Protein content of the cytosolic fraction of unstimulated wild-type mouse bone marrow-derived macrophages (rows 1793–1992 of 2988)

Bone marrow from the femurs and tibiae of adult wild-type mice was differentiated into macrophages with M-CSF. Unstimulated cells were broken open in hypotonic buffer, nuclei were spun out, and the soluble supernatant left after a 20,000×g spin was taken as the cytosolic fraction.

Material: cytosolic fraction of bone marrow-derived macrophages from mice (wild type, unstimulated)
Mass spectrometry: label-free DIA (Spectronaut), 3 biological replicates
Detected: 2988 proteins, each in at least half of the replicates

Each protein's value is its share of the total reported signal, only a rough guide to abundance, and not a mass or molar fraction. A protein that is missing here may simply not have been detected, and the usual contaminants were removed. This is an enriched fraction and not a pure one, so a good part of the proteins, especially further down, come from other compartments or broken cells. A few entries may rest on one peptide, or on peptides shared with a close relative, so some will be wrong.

symbol	protein_id	amount (ppm)	annotated_in
Rab35	Q6PHN9	25	cell membrane and membrane
Rpl28	P41105	25	cytoplasm
Lims1	Q99JW4	25	cell junction and focal adhesion
Exosc6	Q8BTW3	25	cytoplasm and nucleus
Ccdc12	Q8R344	25	
Psme3ip1	Q91WE2	25	nucleus
Ctnnd1	P30999	25	cell junction and adherens junction
Ivns1abp	Q920Q8	25	cytoplasm and cytoskeleton
Chmp1b1	Q99LU0	25	cytoplasm and cytosol
Camk1d	Q8BW96	25	cytoplasm and nucleus
Ube2o	Q6ZPJ3	25	cytoplasm and nucleus
Ipo13	Q8K0C1	25	cytoplasm and nucleus
Septin11	Q8C1B7	25	cytoplasm and cytoskeleton
Ppp2r5e	Q61151	25	cytoplasm
Lyn	P25911	25	cell membrane and nucleus
Agfg1	Q8K2K6	24	nucleus and cytoplasmic vesicle
Iscu	Q9D7P6	24	mitochondrion
Mrtfb	P59759	24	nucleus
Gga3	Q8BMI3	24	Golgi and endosome membrane
Cdkn2c	Q60772	24	
Prdx3	P20108	24	mitochondrion and cytoplasm
Syap1	Q9D5V6	24	cytoplasm and perinuclear region
Cks2	P56390	24	
Itgb5	O70309	24	cell membrane
Hnrnpa0	Q9CX86	24	nucleus
Trmt6	Q8CE96	24	nucleus
Ndrg3	Q9QYF9	24	
Prpf39	Q8K2Z2	24	nucleus
Mettl26	Q9DCS2	24	
Ubr7	Q8BU04	24	
Tagln3	Q9R1Q8	24	
Serpinb1a	Q9D154	24	secreted and cytoplasm
Rock1	P70335	24	cytoplasm and cytoskeleton
Taok3	Q8BYC6	24	cytoplasm and cell membrane
Osbpl11	Q8CI95	24	late endosome membrane and Golgi
Carm1	Q9WVG6	24	nucleus and cytoplasm
Pgpep1	Q9ESW8	24	cytoplasm
Nucb1	Q02819	24	Golgi and cytoplasm
Ddx17/Ddx5	Q501J6	24	nucleus and nucleolus
Rpl36	P47964	24	cytoplasm and cytosol
Oxct1	Q9D0K2	24	mitochondrion
Ndrg2	Q9QYG0	24	cytoplasm and perinuclear region
Fis1	Q9CQ92	24	mitochondrion and peroxisome
Psmg4	P0C7N9	24	
Stx7	O70439	24	early endosome membrane
Jmjd6	Q9ERI5	23	nucleus and nucleoplasm
Rpl19	P84099	23	cytoplasm
Stambp	Q9CQ26	23	nucleus and membrane
Csad	Q9DBE0	23	
Tp53rkb	Q99PW4	23	nucleus
Sucla2	Q9Z2I9	23	mitochondrion
Lrpap1	P55302	23	rough endoplasmic reticulum lumen and endoplasmic reticulum
Pak1	O88643	23	cytoplasm and cell junction
Ptpn2	Q06180	23	endoplasmic reticulum and nucleus
Cd48	P18181	23	cell membrane and membrane raft
Uck2	Q99PM9	23	
Fbxo3	Q9DC63	23	nucleus
Itgav	P43406	23	cell membrane and cell junction
Crbn	Q8C7D2	23	cytoplasm and nucleus
Tbc1d22a	Q8R5A6	23	
Armc6	Q8BNU0	23	
Ifitm3	Q9CQW9	23	cell membrane and late endosome membrane
Atg5	Q99J83	23	cytoplasm and preautophagosomal structure membrane
Hdac6	Q9Z2V5	23	cytoplasm and cytoskeleton
Snu13	Q9D0T1	23	nucleus and nucleolus
Slc6a6	O35316	23	cell membrane
Tsr1	Q5SWD9	23	nucleus and nucleolus
Mblac1	Q8BWY4	23	cytoplasm and cytosol
Ap1b1	O35643	23	cytoplasmic vesicle and clathrin-coated vesicle membrane
Bop1	P97452	23	nucleus and nucleolus
Herc4	Q6PAV2	23	cytoplasm and cytosol
Gbp5	Q8CFB4	23	cytoplasmic vesicle membrane and Golgi
Mrfap1	Q9CQL7	23	nucleus and cytoplasm
Rrbp1	Q99PL5	23	endoplasmic reticulum
Lrrc40	Q9CRC8	23	
Arhgap17	Q3UIA2	23	membrane and cytoplasm
Thada	A8C756	23	
Bcat2	O35855	23	mitochondrion
Cttnbp2nl	Q99LJ0	23	cell projection and lamellipodium
Dpy30	Q99LT0	23	nucleus and Golgi
Nle1	Q8VEJ4	22	nucleus and nucleolus
Alcam	Q61490	22	cell membrane and cell projection
Txlna	Q6PAM1	22	
Myo18a	Q9JMH9	22	Golgi and cytoplasm
Smpdl3a	P70158	22	secreted
Agap3	Q8VHH5	22	cytoplasm
Rfc2	Q9WUK4	22	nucleus
Gla	P51569	22	lysosome
Pstpip1	P97814	22	cytoplasm and perinuclear region
Rnf126	Q91YL2	22	cytoplasm and nucleus
Numb	Q9QZS3	22	cell membrane and endosome membrane
Rps6ka1	P18653	22	nucleus and cytoplasm
Rmnd5a	Q80YQ8	22	nucleus and nucleoplasm
Bud31	Q6PGH1	22	nucleus
Pold2	O35654	22	nucleus
Lmna	P48678	22	nucleus and nucleoplasm
Cyth1	Q9QX11	22	cell membrane and cytoplasm
Rcc2	Q8BK67	22	nucleus and nucleolus
Gpatch11	Q3UFS4	22	chromosome and centromere
Purb	O35295	22	nucleus
Cops7b	Q8BV13	22	cytoplasm and nucleus
Ccdc50	Q810U5	22	cytoplasm
Copz1	P61924	22	cytoplasm and Golgi
Mbnl1	Q9JKP5	22	nucleus and cytoplasm
Gsdme	Q9Z2D3	21	cell membrane and cytoplasm
Smap1	Q91VZ6	21	cell membrane
Ak3	Q9WTP7	21	mitochondrion
Q9CRC3	Q9CRC3	21	
Pla2g15	Q8VEB4	21	secreted and lysosome
Gbp2	Q9Z0E6	21	cytoplasmic vesicle membrane and Golgi
Lin7c	O88952	21	cell membrane and basolateral cell membrane
Sumf2	Q8BPG6	21	endoplasmic reticulum
Copa	Q8CIE6	21	cytoplasm and Golgi
Dph7	Q9CYU6	21	
Kiaa0513	Q8R0A7	21	
Arhgap27	A2AB59	21	cytoplasm and membrane
Rpl26	P61255	21	cytoplasm
Znrf2	Q71FD5	21	endosome membrane and lysosome
Dnajc7	Q9QYI3	21	cytoplasm and nucleus
Sgk3	Q9ERE3	21	cytoplasmic vesicle and early endosome
Zfand5	O88878	21	cytoplasm
Reps1	O54916	21	membrane and clathrin-coated pit
Rplp0	P14869	21	nucleus and cytoplasm
Hddc2	Q3SXD3	21	
Cradd	O88843	21	cytoplasm and nucleus
Engase	Q8BX80	21	cytoplasm and cytosol
Mthfs	Q9D110	21	cytoplasm
Tcp11l1	Q8BTG3	21	
Map3k2	Q61083	21	cytoplasm and nucleus
Ube2s	Q921J4	21	
Wdhd1	P59328	21	nucleus and nucleoplasm
Rps23	P62267	21	cytoplasm and cytosol
Rab9a	Q9R0M6	20	cell membrane and endoplasmic reticulum
Wdr91	Q7TMQ7	20	early endosome membrane and late endosome membrane
S100a10	P08207	20	
Rpl31	P62900	20	cytoplasm
Smad2	Q62432	20	cytoplasm and nucleus
Lpl	P11152	20	cell membrane and secreted
Eif4ebp2	P70445	20	cytoplasm and nucleus
Pofut1	Q91ZW2	20	endoplasmic reticulum
Tprkb	Q8QZZ7	20	cytoplasm and cytosol
Evl	P70429	20	cytoplasm and cytoskeleton
Hcfc1	Q61191	20	nucleus and cytoplasm
Acot13	Q9CQR4	20	cytoplasm and cytosol
Ak1	Q9R0Y5	20	cytoplasm
Rabl6	Q5U3K5	20	nucleus and cytoplasm
Skap2	Q3UND0	20	cytoplasm
Pafah2	Q8VDG7	20	cytoplasm and membrane
Atp2b1	G5E829	20	cell membrane and basolateral cell membrane
Pld3	O35405	20	endoplasmic reticulum and lysosome
Ube2r2	Q6ZWZ2	20	
Pank4	Q80YV4	20	cytoplasm
Sumo2	P61957	20	nucleus and pml body
Wdr26	Q8C6G8	20	cytoplasm and nucleus
Eif1ad	Q3THJ3	20	nucleus
Zfand2b	Q91X58	20	endoplasmic reticulum
Trir	Q9D735	20	
Septin9	Q80UG5	20	cytoplasm and cytoskeleton
Mif4gd	Q3UBZ5	20	cytoplasm and nucleus
Qtrt2	B8ZXI1	20	cytoplasm and mitochondrion
Sh3pxd2b	A2AAY5	20	cytoplasm and cell projection
Stat2	Q9WVL2	20	cytoplasm and nucleus
Cnn2	Q08093	20	
Kras	P32883	20	cell membrane and endomembrane system
Nmt1	O70310	20	cytoplasm and cytosol
Gnaq	P21279	19	cell membrane and Golgi
Rps6kb1	Q8BSK8	19	cytoplasm and synapse
Malt1	Q2TBA3	19	cytoplasm and perinuclear region
Wdr12	Q9JJA4	19	nucleus and nucleolus
Rassf2	Q8BMS9	19	nucleus and cytoplasm
Dcaf11	Q91VU6	19	
Hpf1	Q8CFE2	19	chromosome and nucleus
Aida	Q8C4Q6	19	
Aim2	Q91VJ1	19	cytoplasm and inflammasome
Gtpbp1	O08582	19	cytoplasm
Emb	P21995	19	cell membrane and synapse
Dok1	P97465	19	cytoplasm and nucleus
Rps27l	Q6ZWY3	19	
Prune2	Q52KR3	19	cytoplasm
Rwdd4	Q9CPR1	19	
Trafd1	Q3UDK1	19	
Tnik/Map4k4/Mink1	P83510	19	nucleus and cytoplasm
Il1rn	P25085	19	secreted and cytoplasm
Fam136a	Q9CR98	19	
Art2b	O35975	19	cell membrane
Pmm1	O35621	19	cytoplasm
Plbd2	Q3TCN2	19	lysosome
Adat3	Q6PAT0	19	
Shpk	Q9D5J6	19	cytoplasm
Prkaa1	Q5EG47	19	cytoplasm and nucleus
Gpatch1	Q9DBM1	19	
Ncbp2	Q9CQ49	19	nucleus and cytoplasm
Cblc	Q80XL1	19	
Pold1	P52431	19	nucleus
Lsm1	Q8VC85	19	cytoplasm and p-body
Gatd1	Q8BFQ8	19	secreted and early endosome
Mocs3	A2BDX3	19	cytoplasm and cytosol
As3mt	Q91WU5	19	cytoplasm and cytosol
Etfa	Q99LC5	19	mitochondrion
Tsen34	Q8BMZ5	19	nucleus and nucleolus